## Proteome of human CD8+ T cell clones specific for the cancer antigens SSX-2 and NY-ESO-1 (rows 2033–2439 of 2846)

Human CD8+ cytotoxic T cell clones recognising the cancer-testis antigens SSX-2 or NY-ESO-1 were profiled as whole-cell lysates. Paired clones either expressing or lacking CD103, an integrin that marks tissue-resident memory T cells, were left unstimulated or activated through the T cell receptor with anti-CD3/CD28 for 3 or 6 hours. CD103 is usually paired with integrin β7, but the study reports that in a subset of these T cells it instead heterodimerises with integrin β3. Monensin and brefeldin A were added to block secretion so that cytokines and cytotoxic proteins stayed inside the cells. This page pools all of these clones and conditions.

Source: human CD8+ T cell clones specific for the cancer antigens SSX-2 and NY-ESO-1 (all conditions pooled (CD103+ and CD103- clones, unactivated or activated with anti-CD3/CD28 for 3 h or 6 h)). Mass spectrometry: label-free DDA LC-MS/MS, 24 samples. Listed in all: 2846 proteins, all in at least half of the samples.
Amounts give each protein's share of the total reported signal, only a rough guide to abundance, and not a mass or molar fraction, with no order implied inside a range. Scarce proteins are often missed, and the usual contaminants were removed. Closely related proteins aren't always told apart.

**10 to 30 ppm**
ABCB10 (ATP-binding cassette sub-family B member 10, mitochondrial); ABCF3 (ATP-binding cassette sub-family F member 3); ACAD8 (Isobutyryl-CoA dehydrogenase, mitochondrial); ACBD3 (Golgi resident protein GCP60); ACP2 (Lysosomal acid phosphatase); ACSL5 (Long-chain-fatty-acid--CoA ligase 5); ACTR10 (Actin-related protein 10); ADCY10 (Adenylate cyclase type 10); ADPRS (ADP-ribosylhydrolase ARH3); AFDN (Afadin).
AGPAT3 (1-acyl-sn-glycerol-3-phosphate acyltransferase gamma); AGPS (Alkyldihydroxyacetonephosphate synthase, peroxisomal); AK3 (GTP:AMP phosphotransferase AK3, mitochondrial); AK4 (Adenylate kinase 4, mitochondrial); AKAP13 (A-kinase anchor protein 13); AKR1C3/AKR1C1/AKR1C2/… (Aldo-keto reductase family 1 member C3); AKT1 (RAC-alpha serine/threonine-protein kinase); AKT2 (RAC-beta serine/threonine-protein kinase); AMPD2 (AMP deaminase 2); ANKFY1 (Rabankyrin-5).
AP1S1 (AP-1 complex subunit sigma-1A); ARHGAP18 (Rho GTPase-activating protein 18); ARHGEF7 (Rho guanine nucleotide exchange factor 7); ARID1A/ARID1B (AT-rich interactive domain-containing protein 1A); ARL2 (ADP-ribosylation factor-like protein 2); ARL3 (ADP-ribosylation factor-like protein 3); ARL8A (ADP-ribosylation factor-like protein 8A); ARMC8 (Armadillo repeat-containing protein 8); ARMT1 (Damage-control phosphatase ARMT1); ARPC1A (Actin-related protein 2/3 complex subunit 1A).
ASCC2 (Activating signal cointegrator 1 complex subunit 2); ASCC3 (Activating signal cointegrator 1 complex subunit 3); ATE1 (Arginyl-tRNA--protein transferase 1); ATM (Serine-protein kinase ATM); ATP6V1C1 (V-type proton ATPase subunit C 1); ATXN2L (Ataxin-2-like protein); BABAM1 (BRISC and BRCA1-A complex member 1); BAZ1B (Tyrosine-protein kinase BAZ1B); BCAP29 (B-cell receptor-associated protein 29); BCL2L13 (Bcl-2-like protein 13).
BCS1L (Mitochondrial chaperone BCS1); BIN1 (Myc box-dependent-interacting protein 1); BLM (RecQ-like DNA helicase BLM); BPGM (Bisphosphoglycerate mutase); BRD2 (Bromodomain-containing protein 2); CASP7 (Caspase-7); CCDC124 (Coiled-coil domain-containing protein 124); CCDC25 (Coiled-coil domain-containing protein 25); CCM2 (Cerebral cavernous malformations 2 protein); CCNK (Cyclin-K).
CD2AP (CD2-associated protein); CD2BP2 (CD2 antigen cytoplasmic tail-binding protein 2); CD5 (T-cell surface glycoprotein CD5); CD96 (T-cell surface protein tactile); CDC73 (Parafibromin); CEACAM1/CEACAM5 (Cell adhesion molecule CEACAM1); CEMIP2 (Cell surface hyaluronidase CEMIP2); CFDP1 (Craniofacial development protein 1); CGGBP1 (CGG triplet repeat-binding protein 1); CKAP4 (Cytoskeleton-associated protein 4).
CKAP5 (Cytoskeleton-associated protein 5); CLN6 (Ceroid-lipofuscinosis neuronal protein 6); CLPTM1L (Lipid scramblase CLPTM1L); CMTM6 (CKLF-like MARVEL transmembrane domain-containing protein 6); CMTR1 (Cap-specific mRNA (nucleoside-2'-O-)-methyltransferase 1); CNOT2 (CCR4-NOT transcription complex subunit 2); COPG2 (Coatomer subunit gamma-2); CPSF2 (Cleavage and polyadenylation specificity factor subunit 2); CPSF3 (Cleavage and polyadenylation specificity factor subunit 3); CSNK1A1 (Casein kinase I isoform alpha).
CSTF1 (Cleavage stimulation factor subunit 1); CSTF2T (Cleavage stimulation factor subunit 2 tau variant); CSTF3 (Cleavage stimulation factor subunit 3); CTR9 (RNA polymerase-associated protein CTR9 homolog); CUL4A (Cullin-4A); CUL5 (Cullin-5); CXCR3 (C-X-C chemokine receptor type 3); CYP20A1 (Cytochrome P450 20A1); DCTN4 (Dynactin subunit 4); DDAH2 (Putative hydrolase DDAH2).
DDRGK1 (DDRGK domain-containing protein 1); DDX18 (ATP-dependent RNA helicase DDX18); DDX21 (Nucleolar RNA helicase 2); DENND1C (DENN domain-containing protein 1C); DHX36 (ATP-dependent DNA/RNA helicase DHX36); DHX38 (Pre-mRNA-splicing factor ATP-dependent RNA helicase PRP16); DIS3 (Exosome complex exonuclease RRP44); DLGAP4 (Disks large-associated protein 4); DNAJA3 (DnaJ homolog subfamily A member 3, mitochondrial); DNAJB2 (DnaJ homolog subfamily B member 2).
DNAJC13 (DnaJ homolog subfamily C member 13); DNAJC5 (DnaJ homolog subfamily C member 5); DOCK11 (Dedicator of cytokinesis protein 11); DOCK5 (Dedicator of cytokinesis protein 5); DPAGT1 (UDP-N-acetylglucosamine--dolichyl-phosphate N-acetylglucosaminephosphotransferase); DYNC1LI2 (Cytoplasmic dynein 1 light intermediate chain 2); ECPAS (Proteasome adapter and scaffold protein ECM29); EDC4 (Enhancer of mRNA-decapping protein 4); EEF1E1 (Eukaryotic translation elongation factor 1 epsilon-1); EFL1 (Elongation factor-like GTPase 1).
EIF1 (Eukaryotic translation initiation factor 1); EIF2B1 (Translation initiation factor eIF2B subunit alpha); EIF2B4 (Translation initiation factor eIF2B subunit delta); EIF2B5 (Translation initiation factor eIF2B subunit epsilon); ELP1 (Elongator complex protein 1); EMB (Embigin); EMC10 (ER membrane protein complex subunit 10); EMC3 (ER membrane protein complex subunit 3); ENPP4/ENPP7 (Bis(5'-adenosyl)-triphosphatase ENPP4); ENSA/ARPP19 (Alpha-endosulfine).
EPS15L1 (Epidermal growth factor receptor substrate 15-like 1); ERG28 (Ergosterol biosynthetic protein 28 homolog); EXOSC10 (Exosome complex component 10); EXOSC9 (Exosome complex component RRP45); FBXO22 (F-box only protein 22); FBXO7 (F-box only protein 7); FKBP15 (FK506-binding protein 15); FMR1 (Fragile X messenger ribonucleoprotein 1); FN3KRP (Ketosamine-3-kinase); FRG1 (Protein FRG1).
FRYL (Protein furry homolog-like); FUT8 (Alpha-(1,6)-fucosyltransferase); FXR1 (RNA-binding protein FXR1); FXR2 (RNA-binding protein FXR2); FYN/YES1 (Tyrosine-protein kinase Fyn); GALT (Galactose-1-phosphate uridylyltransferase); GAPVD1 (GTPase-activating protein and VPS9 domain-containing protein 1); GBE1 (1,4-alpha-glucan-branching enzyme); GBP4 (Guanylate-binding protein 4); GCLC (Glutamate--cysteine ligase catalytic subunit).
GFM1 (Elongation factor G, mitochondrial); GGT3P/GGT1/GGT2P (Putative glutathione hydrolase 3 proenzyme); GIMAP8 (GTPase IMAP family member 8); GLMN (Glomulin); GMDS (GDP-mannose 4,6 dehydratase); GPR15 (G-protein coupled receptor 15); GPS1 (COP9 signalosome complex subunit 1); GSK3A/GSK3B (Glycogen synthase kinase-3 alpha); GTF2F1 (General transcription factor IIF subunit 1); GTF2F2 (General transcription factor IIF subunit 2).
GTF2H4 (General transcription factor IIH subunit 4); GTPBP1 (GTP-binding protein 1); GYS1 (Glycogen [starch] synthase, muscle); H1-0 (Histone H1.0); H1-1 (Histone H1.1); H2AX/H2AC1 (Histone H2AX); H6PD (GDH/6PGL endoplasmic bifunctional protein); HACD4 (Very-long-chain (3R)-3-hydroxyacyl-CoA dehydratase 4); HDAC2 (Histone deacetylase 2); HDAC6 (Protein deacetylase HDAC6).
HDHD5 (Haloacid dehalogenase-like hydrolase domain-containing 5); HDLBP (Vigilin); HERC4 (Probable E3 ubiquitin-protein ligase HERC4); HGS (Hepatocyte growth factor-regulated tyrosine kinase substrate); HLA-DRB1 (HLA class II histocompatibility antigen, DRB1 beta chain); HLA-E (HLA class I histocompatibility antigen, alpha chain E); HMBS (Porphobilinogen deaminase); HMGN5 (High mobility group nucleosome-binding domain-containing protein 5); HSD17B7 (3-keto-steroid reductase/17-beta-hydroxysteroid dehydrogenase 7); IDE (Insulin-degrading enzyme).
IFIT5 (Interferon-induced protein with tetratricopeptide repeats 5); IGF2R (Cation-independent mannose-6-phosphate receptor); IKBKB (Inhibitor of nuclear factor kappa-B kinase subunit beta); IKBKG (NF-kappa-B essential modulator); IL2RG (Cytokine receptor common subunit gamma); ILKAP (Integrin-linked kinase-associated serine/threonine phosphatase 2C); ILVBL (2-hydroxyacyl-CoA lyase 2); INPP1 (Inositol polyphosphate 1-phosphatase); INPPL1 (Phosphatidylinositol 3,4,5-trisphosphate 5-phosphatase 2); INTS14 (Integrator complex subunit 14).
ISG20 (Interferon-stimulated gene 20 kDa protein); IVNS1ABP (Influenza virus NS1A-binding protein); IWS1 (Protein IWS1 homolog); KIF3A (Kinesin-like protein KIF3A); LACTB2 (Endoribonuclease LACTB2); LAMTOR2 (Ragulator complex protein LAMTOR2); LAMTOR3 (Ragulator complex protein LAMTOR3); LARP7 (La-related protein 7); LAT (Linker for activation of T-cells family member 1); LMAN2L (VIP36-like protein).
LPCAT3 (Lysophospholipid acyltransferase 5); LRCH4 (Leucine-rich repeat and calponin homology domain-containing protein 4); MAIP1 (m-AAA protease-interacting protein 1, mitochondrial); MAN1B1 (Endoplasmic reticulum mannosyl-oligosaccharide 1,2-alpha-mannosidase); MANBA (Beta-mannosidase); MAPK3/C4orf36/MAP3K3 (Mitogen-activated protein kinase 3); MAPK8 (Mitogen-activated protein kinase 8); MAPRE2 (Microtubule-associated protein RP/EB family member 2); MCM6 (DNA replication licensing factor MCM6); MED23 (Mediator of RNA polymerase II transcription subunit 23).
METTL3 (N(6)-adenosine-methyltransferase catalytic subunit METTL3); MIER1 (Mesoderm induction early response protein 1); MMP25 (Matrix metalloproteinase-25); MMUT (Methylmalonyl-CoA mutase, mitochondrial); MOB2 (MOB kinase activator 2); MRI1 (Methylthioribose-1-phosphate isomerase); MRPL12 (Large ribosomal subunit protein bL12m); MRPL39 (Large ribosomal subunit protein mL39); MRPL4 (Large ribosomal subunit protein uL4m); MRPS22 (Small ribosomal subunit protein mS22).
MRPS31 (Small ribosomal subunit protein mS31); MRPS9 (Small ribosomal subunit protein uS9m); MTIF2 (Translation initiation factor IF-2, mitochondrial); MTM1 (Myotubularin); MTOR (Serine/threonine-protein kinase mTOR); NAA50 (N-alpha-acetyltransferase 50); NCEH1 (Neutral cholesterol ester hydrolase 1); NDUFA7 (NADH dehydrogenase [ubiquinone] 1 alpha subcomplex subunit 7); NDUFB4 (NADH dehydrogenase [ubiquinone] 1 beta subcomplex subunit 4); NELFB (Negative elongation factor B).
NELFE (Negative elongation factor E); NEMF (Ribosome quality control complex subunit NEMF); NIPSNAP2 (Protein NipSnap homolog 2); NME3 (Nucleoside diphosphate kinase 3); NMI (N-myc-interactor); NR3C1 (Glucocorticoid receptor); NSDHL (Sterol-4-alpha-carboxylate 3-dehydrogenase, decarboxylating); NT5C2 (Cytosolic purine 5'-nucleotidase); NUBP1 (Cytosolic Fe-S cluster assembly factor NUBP1); NUCB2 (Nucleobindin-2).
NUDT19 (Acyl-coenzyme A diphosphatase NUDT19); NUP153 (Nuclear pore complex protein Nup153); NUP160 (Nuclear pore complex protein Nup160); NUP214 (Nuclear pore complex protein Nup214); NUP43 (Nucleoporin Nup43); NUP58 (Nucleoporin p58/p45); NXF1 (Nuclear RNA export factor 1); OASL (2'-5'-oligoadenylate synthase-like protein); OCIAD2 (OCIA domain-containing protein 2); ORC2 (Origin recognition complex subunit 2).
OSBPL3 (Oxysterol-binding protein-related protein 3); OSGEP (tRNA N6-adenosine threonylcarbamoyltransferase); OXSM (3-oxoacyl-[acyl-carrier-protein] synthase, mitochondrial); P0DOX6 (Immunoglobulin mu heavy chain); PAFAH1B3 (Platelet-activating factor acetylhydrolase IB subunit alpha1); PAG1 (Phosphoprotein associated with glycosphingolipid-enriched microdomains 1); PANK4 (4'-phosphopantetheine phosphatase); PAPOLA (Poly(A) polymerase alpha); PAPSS1 (Bifunctional 3'-phosphoadenosine 5'-phosphosulfate synthase 1); PARP14 (Protein mono-ADP-ribosyltransferase PARP14).
PCCA (Propionyl-CoA carboxylase alpha chain, mitochondrial); PCCB (Propionyl-CoA carboxylase beta chain, mitochondrial); PCYT2 (Ethanolamine-phosphate cytidylyltransferase); PDLIM1 (PDZ and LIM domain protein 1); PDP1 ([Pyruvate dehydrogenase [acetyl-transferring]]-phosphatase 1, mitochondrial); PELP1 (Proline-, glutamic acid- and leucine-rich protein 1); PEX11B (Peroxisomal membrane protein 11B); PGP (Glycerol-3-phosphate phosphatase); PHF6 (PHD finger protein 6); PHYKPL (5-phosphohydroxy-L-lysine phospho-lyase).
PIGS (GPI-anchor transamidase component PIGS); PIN4 (Peptidyl-prolyl cis-trans isomerase NIMA-interacting 4); PLCB2 (1-phosphatidylinositol 4,5-bisphosphate phosphodiesterase beta-2); PLCG2 (1-phosphatidylinositol 4,5-bisphosphate phosphodiesterase gamma-2); PLCL2 (Inactive phospholipase C-like protein 2); PLEKHA2 (Pleckstrin homology domain-containing family A member 2); PLPP1 (Phospholipid phosphatase 1); PMVK (Phosphomevalonate kinase); PNN (Pinin); POLDIP3 (Polymerase delta-interacting protein 3).
POLR2B (DNA-directed RNA polymerase II subunit RPB2); PPID (Peptidyl-prolyl cis-trans isomerase D); PPM1F (Protein phosphatase 1F); PPOX (Protoporphyrinogen oxidase); PPP1R11 (E3 ubiquitin-protein ligase PPP1R11); PPP2R5A (Serine/threonine-protein phosphatase 2A 56 kDa regulatory subunit alpha isoform); PPP2R5C (Serine/threonine-protein phosphatase 2A 56 kDa regulatory subunit gamma isoform); PPP4R2 (Serine/threonine-protein phosphatase 4 regulatory subunit 2); PPP4R3A (Serine/threonine-protein phosphatase 4 regulatory subunit 3A); PQBP1 (Polyglutamine-binding protein 1).
PRKCQ (Protein kinase C theta type); PRPF3 (U4/U6 small nuclear ribonucleoprotein Prp3); PSMB6 (Proteasome subunit beta type-6); PSMG1 (Proteasome assembly chaperone 1); PTCD3 (Small ribosomal subunit protein mS39); PTMS (Parathymosin); PTPN9 (Tyrosine-protein phosphatase non-receptor type 9); PTPRA (Receptor-type tyrosine-protein phosphatase alpha); PUDP (Pseudouridine-5'-phosphatase); PUS1 (Pseudouridylate synthase 1 homolog).
Q6ZSR9 (Uncharacterized protein FLJ45252); RAB11FIP1/RAB11FIP2 (Rab11 family-interacting protein 1); RAB1A (Ras-related protein Rab-1A); RAB29/RAB38 (Ras-related protein Rab-7L1); RAB37 (Ras-related protein Rab-37); RAB4B (Ras-related protein Rab-4B); RABGAP1L (Rab GTPase-activating protein 1-like); RABGGTA (Geranylgeranyl transferase type-2 subunit alpha); RABGGTB (Geranylgeranyl transferase type-2 subunit beta); RAF1/ARAF (RAF proto-oncogene serine/threonine-protein kinase).
RAP2A (Ras-related protein Rap-2a); RASGRP2 (RAS guanyl-releasing protein 2); RASSF2 (Ras association domain-containing protein 2); RBBP5 (Retinoblastoma-binding protein 5); RBM10 (RNA-binding protein 10); RBMXL1 (RNA binding motif protein, X-linked-like-1); RCN1 (Reticulocalbin-1); REPS1 (RalBP1-associated Eps domain-containing protein 1); RETSAT (All-trans-retinol 13,14-reductase); RHD (Blood group Rh(D) polypeptide).
RIN3 (Ras and Rab interactor 3); RIPK1 (Receptor-interacting serine/threonine-protein kinase 1); RNASET2 (Ribonuclease T2); RNMT (mRNA cap guanine-N(7) methyltransferase); RPL22L1 (Ribosomal protein eL22-like); RPL37 (Large ribosomal subunit protein eL37); RUFY1 (RUN and FYVE domain-containing protein 1); S100A9 (Protein S100-A9); SAMSN1 (SAM domain-containing protein SAMSN-1); SAR1B (Small COPII coat GTPase SAR1B).
SBF1 (Myotubularin-related protein 5); SCAF4 (SR-related and CTD-associated factor 4); SCAND3 (SCAN domain-containing protein 3); SCARB2 (Lysosome membrane protein 2); SDCBP (Syntenin-1); SEC16A (Protein transport protein Sec16A); SEC23IP (SEC23-interacting protein); SEC24A (Protein transport protein Sec24A); SEC24B (Protein transport protein Sec24B); SEL1L (Protein sel-1 homolog 1).
SELENOI (Ethanolaminephosphotransferase 1); SERPINH1 (Serpin H1); SGPL1 (Sphingosine-1-phosphate lyase 1); SGSH (N-sulphoglucosamine sulphohydrolase); SH3GLB2 (Endophilin-B2); SHPK (Sedoheptulokinase); SKAP2 (Src kinase-associated phosphoprotein 2); SKIC3 (Superkiller complex protein 3); SLC1A5 (Neutral amino acid transporter B(0)); SLC25A10 (Mitochondrial dicarboxylate carrier).
SLC44A2 (Choline transporter-like protein 2); SLC4A7/SLC4A8 (Sodium bicarbonate cotransporter 3); SNIP1 (Smad nuclear-interacting protein 1); SNRNP27 (U4/U6.U5 small nuclear ribonucleoprotein 27 kDa protein); SNX3/SNX12 (Sorting nexin-3); SON (Protein SON); SORL1 (Sortilin-related receptor); SP100 (Nuclear autoantigen Sp-100); SPRYD4 (SPRY domain-containing protein 4); SRGAP2/SRGAP1/SRGAP2C (SLIT-ROBO Rho GTPase-activating protein 2).
SRPRA (Signal recognition particle receptor subunit alpha); STAT4 (Signal transducer and activator of transcription 4); STAT6 (Signal transducer and activator of transcription 6); SUPV3L1 (ATP-dependent RNA helicase SUPV3L1, mitochondrial); SYNE2/ZFYVE19 (Nesprin-2); SYNE3 (Nesprin-3); TAB1 (TGF-beta-activated kinase 1 and MAP3K7-binding protein 1); TBC1D2B (TBC1 domain family member 2B); TBCC (Tubulin-specific chaperone C); TBCD (Tubulin-specific chaperone D).
TBL1XR1 (F-box-like/WD repeat-containing protein TBL1XR1); TBXAS1 (Thromboxane-A synthase); TERF2 (Telomeric repeat-binding factor 2); TFRC (Transferrin receptor protein 1); THEM4 (Acyl-coenzyme A thioesterase THEM4); THOC2 (THO complex subunit 2); THOC5 (THO complex subunit 5); TMEM160 (Transmembrane protein 160); TMEM245 (Transmembrane protein 245); TMEM65 (Transmembrane protein 65).
TMEM70 (Transmembrane protein 70, mitochondrial); TMX2 (Thioredoxin-related transmembrane protein 2); TNF (Tumor necrosis factor); TOM1 (Target of Myb1 membrane trafficking protein); TOMM40L (Mitochondrial import receptor subunit TOM40B); TOR2A (Torsin-2A); TPD52L2 (Tumor protein D54); TRABD (TraB domain-containing protein); TRAF1 (TNF receptor-associated factor 1); TRIP12 (E3 ubiquitin-protein ligase TRIP12).
TRMT6 (tRNA (adenine(58)-N(1))-methyltransferase non-catalytic subunit TRM6); TRRAP (Transformation/transcription domain-associated protein); UACA (Uveal autoantigen with coiled-coil domains and ankyrin repeats); UBE2G1 (Ubiquitin-conjugating enzyme E2 G1); UBE3A (Ubiquitin-protein ligase E3A); UBE4A (Ubiquitin conjugation factor E4 A); UBQLN2 (Ubiquilin-2); USP24 (Ubiquitin carboxyl-terminal hydrolase 24); USP47 (Ubiquitin carboxyl-terminal hydrolase 47); UTRN (Utrophin).
VAPB (Vesicle-associated membrane protein-associated protein B/C); VAT1 (Synaptic vesicle membrane protein VAT-1 homolog); VMA21 (Vacuolar ATPase assembly integral membrane protein VMA21); VMP1 (Vacuole membrane protein 1); VPS11 (Vacuolar protein sorting-associated protein 11 homolog); VPS18 (Vacuolar protein sorting-associated protein 18 homolog); VPS25 (Vacuolar protein-sorting-associated protein 25); VPS33A (Vacuolar protein sorting-associated protein 33A); VPS37B (Vacuolar protein sorting-associated protein 37B); WAPL (Wings apart-like protein homolog).
WASHC4 (WASH complex subunit 4); WASHC5 (WASH complex subunit 5); WBP2 (WW domain-binding protein 2); WDR11 (WD repeat-containing protein 11); WDR26 (WD repeat-containing protein 26); WNK1/WNK4/WNK2 (Serine/threonine-protein kinase WNK1); WTAP (Pre-mRNA-splicing regulator WTAP); XPO5 (Exportin-5); XRCC1 (DNA repair protein XRCC1); YARS2 (Tyrosine--tRNA ligase, mitochondrial).
YY1 (Transcriptional repressor protein YY1); ZC3H11A (Zinc finger CCCH domain-containing protein 11A); ZC3H4 (Zinc finger CCCH domain-containing protein 4); ZCCHC8 (Zinc finger CCHC domain-containing protein 8); ZFR (Zinc finger RNA-binding protein); ZNF622 (Cytoplasmic 60S subunit biogenesis factor ZNF622); ZZEF1 (Zinc finger ZZ-type and EF-hand domain-containing protein 1).